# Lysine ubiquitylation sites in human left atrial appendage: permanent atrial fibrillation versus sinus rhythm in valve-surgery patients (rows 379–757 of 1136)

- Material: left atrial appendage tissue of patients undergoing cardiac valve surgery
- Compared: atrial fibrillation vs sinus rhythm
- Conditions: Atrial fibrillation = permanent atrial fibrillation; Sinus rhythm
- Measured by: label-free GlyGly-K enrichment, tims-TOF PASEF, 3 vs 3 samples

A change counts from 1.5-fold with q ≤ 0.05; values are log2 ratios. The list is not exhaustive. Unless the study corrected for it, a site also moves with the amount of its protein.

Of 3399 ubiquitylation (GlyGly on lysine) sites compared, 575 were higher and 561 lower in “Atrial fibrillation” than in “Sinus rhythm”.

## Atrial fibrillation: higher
Gene	Residue	Accession	Log2 ratio	Consistent replicates
RABGEF1	K85	Q9UJ41	+1.2	3/3
SCN5A/SCN3A	K26	Q14524	+1.2	3/3
ANKRD1	K61	Q15327	+1.2	3/3
CNP	K261	P09543	+1.2	3/3
ROR1	K651	Q01973	+1.2	3/3
WRNIP1	K286	Q96S55	+1.2	3/3
HSPA1B/HSPA1A	K56	P0DMV9	+1.2	2/2
CLTC	K619	Q00610	+1.2	3/3
MSN	K165	P26038	+1.2	3/3
ADCY6/ADCY5	K413	O43306	+1.1	3/3
ATXN3	K117	P54252	+1.1	3/3
OPTN	K448	Q96CV9	+1.1	3/3
NEK7	K81	Q8TDX7	+1.1	3/3
INPP5A	K284	Q14642	+1.1	2/2
ICAM1	K524	P05362	+1.1	3/3
KCTD10	K151	Q9H3F6	+1.1	3/3
CLINT1	K625	Q14677	+1.1	2/2
CD300LG	K289	Q6UXG3	+1.1	3/3
MYH11/MYH14	K840	P35749	+1.1	2/2
TECRL	K78	Q5HYJ1	+1.1	3/3
VDAC3	K110	Q9Y277	+1.1	3/3
MYH7	K67	P12883	+1.1	3/3
HCN2/HCN4	K187	Q9UL51	+1.1	2/2
FBN1	K904	P35555	+1.1	3/3
SLC43A3	K255	Q8NBI5	+1.1	3/3
CCDC50	K152	Q8IVM0	+1.1	3/3
STAM	K170	Q92783	+1.1	2/2
MAP4	K312	P27816	+1.1	2/2
TPCN1	K92	Q9ULQ1	+1.1	2/2
PICALM	K24	Q13492	+1.1	2/2
PCM1	K412	Q15154	+1.1	3/3
HSP90AB1	K411	P08238	+1.1	3/3
CLTC/CLTCL1	K96	Q00610	+1.1	3/3
KCTD10	K25	Q9H3F6	+1.1	3/3
RPL4	K364	P36578	+1.1	3/3
CRIM1	K978	Q9NZV1	+1.1	3/3
SEPTIN11	K398	Q9NVA2	+1.1	3/3
ZFYVE16	K806	Q7Z3T8	+1.1	3/3
TMBIM6	K7	P55061	+1.1	3/3
PSMA1	K115	P25786	+1.1	3/3
WRNIP1	K310	Q96S55	+1.1	3/3
ADRM1	K379	Q16186	+1.1	3/3
KCTD10	K147	Q9H3F6	+1.1	3/3
EMCN	K244	Q9ULC0	+1.1	3/3
CLCN6	K679	P51797	+1.1	2/2
HSPA8/HSPA2	K108	P11142	+1.1	3/3
SDCBP	K185	O00560	+1.1	3/3
EPHA2	K778	P29317	+1.1	3/3
ITGA7	K1139	Q13683	+1.1	3/3
SLC3A2	K147	P08195	+1.1	3/3
MMP15	K662	P51511	+1.1	3/3
CUL3	K638	Q13618	+1.1	3/3
S100A10	K37	P60903	+1.1	3/3
GSN	K289	P06396	+1.0	3/3
PIP5K1C	K97	O60331	+1.0	3/3
AP2B1	K5	P63010	+1.0	2/2
SCCPDH	K220	Q8NBX0	+1.0	2/2
HSP90AB1/HSP90AB3P	K348	P08238	+1.0	2/2
ABCA8	K1614	O94911	+1.0	2/2
ATP13A3	K65	Q9H7F0	+1.0	3/3
PICALM	K324	Q13492	+1.0	3/3
SDC2	K185	P34741	+1.0	3/3
ADCY5	K1026	O95622	+1.0	2/2
SLC46A1	K10	Q96NT5	+1.0	3/3
TRIM47	K257	Q96LD4	+1.0	3/3
FARP1	K345	Q9Y4F1	+1.0	3/3
ANXA2/ANXA2P2	K176	P07355	+1.0	3/3
HSPA8	K128	P11142	+1.0	3/3
H1-4/H1-3/H1-2	K46	P10412	+1.0	3/3
NIBAN1	K517	Q9BZQ8	+1.0	3/3
HSPA1B/HSPA1A/HSPA6/…	K319	P0DMV9	+1.0	3/3
HSPA8	K319	P11142	+1.0	3/3
SNAP23	K49	O00161	+1.0	3/3
GRAMD4	K127	Q6IC98	+1.0	3/3
EGFR	K867	P00533	+1.0	2/2
DUSP3	K50	P51452	+1.0	3/3
CPT1B	K209	Q92523	+1.0	3/3
TNS1	K239	Q9HBL0	+1.0	2/2
KCTD10	K171	Q9H3F6	+1.0	3/3
VLDLR	K828	P98155	+1.0	3/3
ATP5PO	K51	P48047	+1.0	3/3
S1PR1	K341	P21453	+1.0	3/3
FBXO40	K345	Q9UH90	+1.0	3/3
PAM	K916	P19021	+1.0	3/3
DMD	K3220	P11532	+1.0	3/3
FCGR2A/FCGR2C	K255	P12318	+1.0	3/3
DIP2B	K47	Q9P265	+1.0	3/3
OSTM1	K321	Q86WC4	+1.0	3/3
DDI2	K283	Q5TDH0	+1.0	3/3
MAP4	K262	P27816	+1.0	3/3
UCHL5	K317	Q9Y5K5	+1.0	3/3
ATP6V0A1	K288	Q93050	+1.0	3/3
PCNA	K164	P12004	+1.0	3/3
PRKAG2	K510	Q9UGJ0	+1.0	3/3
ASAH1	K310	Q13510	+0.9	3/3
ALB	K300	P02768	+0.9	3/3
MAPRE2	K126	Q15555	+0.9	3/3
MYO1C	K853	O00159	+0.9	3/3
INPP5A	K82	Q14642	+0.9	3/3
GPRC5C	K352	Q9NQ84	+0.9	3/3
MIB1	K485	Q86YT6	+0.9	3/3
CNN3	K256	Q15417	+0.9	3/3
NES	K543	P48681	+0.9	3/3
GPNMB	K539	Q14956	+0.9	3/3
SLC12A4	K1010	Q9UP95	+0.9	3/3
MAOA	K82	P21397	+0.9	3/3
TLE5	K30	Q08117	+0.9	3/3
EFR3A	K50	Q14156	+0.9	3/3
SIDT2	K426	Q8NBJ9	+0.9	3/3
EPN1	K128	Q9Y6I3	+0.9	3/3
MOAP1	K253	Q96BY2	+0.9	3/3
RAB1A/RAB1B/RAB1C	K58	P62820	+0.9	3/3
LGALS8	K224	O00214	+0.9	3/3
EPS15L1	K604	Q9UBC2	+0.9	2/2
SLC16A1	K459	P53985	+0.9	3/3
GYG1	K27	P46976	+0.9	3/3
RPL10/RPL10L	K101	P27635	+0.9	3/3
CAVIN3	K84	Q969G5	+0.9	3/3
USP13	K640	Q92995	+0.9	3/3
DIRAS1	K180	O95057	+0.9	3/3
CALCOCO2	K299	Q13137	+0.9	3/3
VTI1B	K13	Q9UEU0	+0.9	3/3
MB	K43	P02144	+0.9	3/3
RPL10A	K106	P62906	+0.9	2/2
MYH7	K429	P12883	+0.9	3/3
SCAMP1	K334	O15126	+0.9	2/2
CDK5RAP3	K166	Q96JB5	+0.9	3/3
AHNAK	K2578	Q09666	+0.9	2/2
HSPA8	K539	P11142	+0.9	2/2
DDI2	K153	Q5TDH0	+0.9	2/2
USP22	K166	Q9UPT9	+0.9	2/2
TPM3	K38	P06753	+0.9	3/3
USP22	K59	Q9UPT9	+0.9	2/2
STAM	K162	Q92783	+0.9	3/3
RFTN1	K31	Q14699	+0.9	2/2
CSRP3	K42	P50461	+0.9	2/2
FHL2	K253	Q14192	+0.9	3/3
ABCC5	K383	O15440	+0.9	3/3
MPZL1	K213	O95297	+0.9	2/2
CUEDC1	K228	Q9NWM3	+0.9	3/3
POPDC2	K225	Q9HBU9	+0.9	3/3
AHNAK	K134	Q09666	+0.9	3/3
SEPTIN6/SEPTIN11	K327	Q14141	+0.9	2/2
HSPA1B/HSPA1A	K539	P0DMV9	+0.9	3/3
CDH2	K756	P19022	+0.9	3/3
SDC4	K175	P31431	+0.9	3/3
CISD1	K55	Q9NZ45	+0.9	2/2
SLC40A1	K558	Q9NP59	+0.9	3/3
HSPA8	K126	P11142	+0.9	2/2
ATP11A	K590	P98196	+0.9	2/2
ATP1A1/ATP1A3/ATP1A2	K605	P05023	+0.9	3/3
PLS3	K611	P13797	+0.9	3/3
CAVIN2	K91	O95810	+0.9	3/3
GJA1	K258	P17302	+0.9	3/3
DTNA	K305	Q9Y4J8	+0.9	3/3
HK1	K187	P19367	+0.9	3/3
HSP90AB1/HSP90AB3P	K624	P08238	+0.9	2/2
SLC8A1	K638	P32418	+0.9	3/3
PCM1	K738	Q15154	+0.9	2/2
EPS15L1	K848	Q9UBC2	+0.8	3/3
NRP1	K913	O14786	+0.8	3/3
FBXO40	K330	Q9UH90	+0.8	3/3
ARIH1	K316	Q9Y4X5	+0.8	3/3
MYO1C	K396	O00159	+0.8	3/3
SORBS2	K875	O94875	+0.8	3/3
CSNK1G2/CSNK1G1/CSNK1G3	K256	P78368	+0.8	3/3
ADCY6	K558	O43306	+0.8	3/3
TF	K299	P02787	+0.8	3/3
GJA1	K243	P17302	+0.8	3/3
MYPN	K234	Q86TC9	+0.8	3/3
EFNB1	K289	P98172	+0.8	3/3
SLC20A2	K262	Q08357	+0.8	3/3
THBD	K553	P07204	+0.8	3/3
ATP6V0D1	K343	P61421	+0.8	3/3
EPN2	K117	O95208	+0.8	3/3
TRAF3	K369	Q13114	+0.8	3/3
RYR2	K4960	Q92736	+0.8	3/3
MYH9	K186	P35579	+0.8	3/3
SDC4	K190	P31431	+0.8	3/3
EEF1A2	K165	Q05639	+0.8	3/3
CALCOCO2	K339	Q13137	+0.8	2/2
ZDHHC5/ZDHHC8	K224	Q9C0B5	+0.8	3/3
SLFN5	K65	Q08AF3	+0.8	3/3
PEG3	K1167	Q9GZU2	+0.8	2/2
DES	K241	P17661	+0.8	3/3
AP2M1	K410	Q96CW1	+0.8	2/2
SYNM	K443	O15061	+0.8	3/3
APOL2	K193	Q9BQE5	+0.8	3/3
UBQLN1	K70	Q9UMX0	+0.8	3/3
ARHGAP1	K80	Q07960	+0.8	3/3

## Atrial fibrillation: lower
Symbol	Residue	Protein id	Log2 ratio	Consistent replicates
TTN	K11877	Q8WZ42	-1.1	3/3
TTN	K33652	Q8WZ42	-1.1	2/2
MYH6	K599	P13533	-1.1	3/3
ZPR1	K299	O75312	-1.1	2/2
TTN	K26181	Q8WZ42	-1.1	3/3
ANK3	K4147	Q12955	-1.1	2/2
MCOLN3	K536	Q8TDD5	-1.1	3/3
MYOM2	K128	P54296	-1.1	3/3
TTN	K15793	Q8WZ42	-1.1	3/3
TTN	K13676	Q8WZ42	-1.1	2/2
TTN	K23352	Q8WZ42	-1.1	3/3
MYH6	K1307	P13533	-1.1	3/3
TTN	K21231	Q8WZ42	-1.1	2/2
TTN	K33077	Q8WZ42	-1.1	3/3
TTN	K3610	Q8WZ42	-1.1	2/2
TTN	K23017	Q8WZ42	-1.1	3/3
TTN	K3726	Q8WZ42	-1.1	3/3
TTN	K23668	Q8WZ42	-1.1	2/2
TTN	K28812	Q8WZ42	-1.1	2/2
PHGDH	K58	O43175	-1.1	2/2
MYH6	K1833	P13533	-1.1	3/3
RPL23A	K115	P62750	-1.1	2/2
MYH6	K1523	P13533	-1.1	3/3
PRDX1	K35	Q06830	-1.1	3/3
TTN	K16762	Q8WZ42	-1.1	2/2
MYH3/MYH1/MYH6/…	K952	P11055	-1.1	2/2
MYH6	K637	P13533	-1.1	2/2
LLGL2	K724	Q6P1M3	-1.1	2/2
MYH11	K876	P35749	-1.1	3/3
MYH6	K681	P13533	-1.1	3/3
MYOM1	K989	P52179	-1.1	3/3
NUMA1	K1511	Q14980	-1.0	2/2
ADK	K256	P55263	-1.0	2/2
RNH1	K226	P13489	-1.0	3/3
MYOM3	K639	Q5VTT5	-1.0	2/2
H2BC17	K6	P23527	-1.0	3/3
TTN	K9516	Q8WZ42	-1.0	3/3
TTN	K15055	Q8WZ42	-1.0	3/3
MYOM2	K966	P54296	-1.0	3/3
MYH6	K1731	P13533	-1.0	3/3
GDI2	K142	P50395	-1.0	2/2
TTN	K17582	Q8WZ42	-1.0	3/3
TTN	K22934	Q8WZ42	-1.0	2/2
ERGIC3	K8	Q9Y282	-1.0	3/3
AHSP	K5	Q9NZD4	-1.0	3/3
CAVIN2	K261	O95810	-1.0	3/3
TTN	K21922	Q8WZ42	-1.0	2/2
MYH6	K1281	P13533	-1.0	3/3
MYH6	K612	P13533	-1.0	3/3
TPM1	K189	P09493	-1.0	3/3
H1-5	K67	P16401	-1.0	3/3
RPS20	K4	P60866	-1.0	3/3
PARP10	K916	Q53GL7	-1.0	2/2
CMAS	K185	Q8NFW8	-1.0	2/2
MYOM1	K589	P52179	-1.0	3/3
TTN	K24434	Q8WZ42	-1.0	3/3
TTN	K29972	Q8WZ42	-1.0	2/2
C5AR1	K346	P21730	-1.0	3/3
TTN	K29816	Q8WZ42	-1.0	3/3
PFN1	K126	P07737	-1.0	3/3
TTN	K31858	Q8WZ42	-1.0	3/3
TRIM54	K168	Q9BYV2	-1.0	3/3
RNH1	K452	P13489	-1.0	3/3
MYH6	K43	P13533	-1.0	3/3
TTN	K33182	Q8WZ42	-1.0	3/3
UBE2L5/UBE2L3	K96	A0A1B0GUS4	-1.0	2/2
TTN	K25052	Q8WZ42	-1.0	2/2
AUP1	K250	Q9Y679	-1.0	3/3
DDB1	K1121	Q16531	-1.0	3/3
TTN	K25996	Q8WZ42	-1.0	3/3
MYH6	K1730	P13533	-1.0	3/3
TPM3	K214	P06753	-1.0	3/3
PGAM2	K113	P15259	-1.0	2/2
TTN	K31220	Q8WZ42	-1.0	2/2
VAPB	K147	O95292	-1.0	2/2
RYR2	K2656	Q92736	-1.0	3/3
NRAP	K183	Q86VF7	-1.0	3/3
CKB	K304	P12277	-1.0	3/3
UNC45B	K263	Q8IWX7	-1.0	2/2
TTN	K33471	Q8WZ42	-1.0	3/3
TTN	K9395	Q8WZ42	-0.9	2/2
DSP	K2317	P15924	-0.9	3/3
RPL29	K103	P47914	-0.9	2/2
TNNC1	K43	P63316	-0.9	3/3
TTN	K31139	Q8WZ42	-0.9	3/3
TRIM55	K8	Q9BYV6	-0.9	2/2
ALDOC	K42	P09972	-0.9	3/3
WWC1	K222	Q8IX03	-0.9	2/2
TTN	K17084	Q8WZ42	-0.9	2/2
MYL4	K127	P12829	-0.9	3/3
UBE2N/UBE2NL	K94	P61088	-0.9	3/3
RER1	K14	O15258	-0.9	3/3
TTN	K21745	Q8WZ42	-0.9	2/2
USP28	K425	Q96RU2	-0.9	3/3
RNH1	K195	P13489	-0.9	2/2
LAP3	K221	P28838	-0.9	3/3
TTN	K29627	Q8WZ42	-0.9	2/2
MYOM3	K476	Q5VTT5	-0.9	3/3
TTN	K29237	Q8WZ42	-0.9	2/2
MYOM1	K997	P52179	-0.9	3/3
TMSB4X	K26	P62328	-0.9	3/3
MYH6	K1530	P13533	-0.9	3/3
TOMM40L	K49	Q969M1	-0.9	2/2
MYBPC3	K185	Q14896	-0.9	3/3
MYOM2	K873	P54296	-0.9	3/3
DSP	K2523	P15924	-0.9	3/3
TPM1	K213	P09493	-0.9	3/3
TTN	K30472	Q8WZ42	-0.9	3/3
TTN	K24634	Q8WZ42	-0.9	3/3
TTN	K2486	Q8WZ42	-0.9	3/3
MYH6	K1533	P13533	-0.9	3/3
IDE	K929	P14735	-0.9	3/3
TTN	K32889	Q8WZ42	-0.9	2/2
CAST	K487	P20810	-0.9	2/2
BTN2A1	K313	Q7KYR7	-0.9	2/2
UBE2L5/UBE2L3	K82	A0A1B0GUS4	-0.9	3/3
TTN	K20769	Q8WZ42	-0.9	3/3
PGAM2	K138	P15259	-0.9	3/3
UBE3A	K864	Q05086	-0.9	2/2
PGAM2/PGAM1	K241	P15259	-0.9	3/3
TTN	K7473	Q8WZ42	-0.9	2/2
PLEC	K3373	Q15149	-0.9	2/2
CRIP1	K9	P50238	-0.9	3/3
TTN	K25673	Q8WZ42	-0.9	3/3
TTN	K16091	Q8WZ42	-0.9	3/3
TTN	K27560	Q8WZ42	-0.9	3/3
MYOM3	K1086	Q5VTT5	-0.9	3/3
TPM1	K128	P09493	-0.9	3/3
TTN	K13962	Q8WZ42	-0.9	3/3
MYH6	K855	P13533	-0.9	3/3
NPEPPSL1/NPEPPS	K155	A6NEC2	-0.9	3/3
TTN	K26067	Q8WZ42	-0.9	3/3
TTN	K17189	Q8WZ42	-0.9	3/3
UBE2L3	K131	P68036	-0.9	2/2
MYOM1	K1078	P52179	-0.9	2/2
UBE2V1	K10	Q13404	-0.9	2/2
DYNC1I2	K255	Q13409	-0.9	3/3
TTN	K21082	Q8WZ42	-0.9	3/3
LSM6	K77	P62312	-0.9	2/2
TTN	K9744	Q8WZ42	-0.9	2/2
TNNT2	K88	P45379	-0.9	2/2
TTN	K13516	Q8WZ42	-0.9	2/2
TTN	K18984	Q8WZ42	-0.9	3/3
TTN	K18575	Q8WZ42	-0.9	3/3
TPM2	K70	P07951	-0.8	2/2
PGAM2/PGAM1	K251	P15259	-0.8	2/2
TTN	K24016	Q8WZ42	-0.8	2/2
DSP	K2542	P15924	-0.8	2/2
MYL4	K14	P12829	-0.8	3/3
UBE2N/UBE2NL	K74	P61088	-0.8	3/3
TTN	K9965	Q8WZ42	-0.8	3/3
MYH6	K999	P13533	-0.8	3/3
MYH6	K746	P13533	-0.8	3/3
RPS20	K8	P60866	-0.8	3/3
TNNC1	K92	P63316	-0.8	3/3
TTN	K30056	Q8WZ42	-0.8	3/3
MYOM2	K579	P54296	-0.8	3/3
TTN	K4020	Q8WZ42	-0.8	2/2
TTN	K29058	Q8WZ42	-0.8	3/3
CKM	K9	P06732	-0.8	3/3
TTN	K18326	Q8WZ42	-0.8	3/3
TTN	K26565	Q8WZ42	-0.8	3/3
KTN1	K777	Q86UP2	-0.8	2/2
NDUFA4	K73	O00483	-0.8	3/3
MYOM1	K1421	P52179	-0.8	3/3
MYH6	K1109	P13533	-0.8	3/3
MUL1	K299	Q969V5	-0.8	3/3
TTN	K22634	Q8WZ42	-0.8	3/3
TTN	K16470	Q8WZ42	-0.8	3/3
MYOM2	K735	P54296	-0.8	2/2
MYOM2	K1309	P54296	-0.8	3/3
ACTN2	K523	P35609	-0.8	2/2
TTN	K17689	Q8WZ42	-0.8	2/2
UBE2N	K68	P61088	-0.8	3/3
ARCN1	K142	P48444	-0.8	2/2
TTN	K27873	Q8WZ42	-0.8	2/2
TTN	K25483	Q8WZ42	-0.8	2/2
RAD23B	K36	P54727	-0.8	2/2
HBB	K18	P68871	-0.8	2/2
TTN	K30050	Q8WZ42	-0.8	3/3
TTN	K15375	Q8WZ42	-0.8	3/3
CFL1	K144	P23528	-0.8	3/3
UBE2K	K72	P61086	-0.8	3/3
MYOM3	K320	Q5VTT5	-0.8	3/3
TPI1	K142	P60174	-0.8	3/3
MYL7	K54	Q01449	-0.8	3/3
TTN	K29486	Q8WZ42	-0.8	2/2
TSC22D2/TSC22D1	K713	O75157	-0.8	3/3
TNNT2	K227	P45379	-0.8	3/3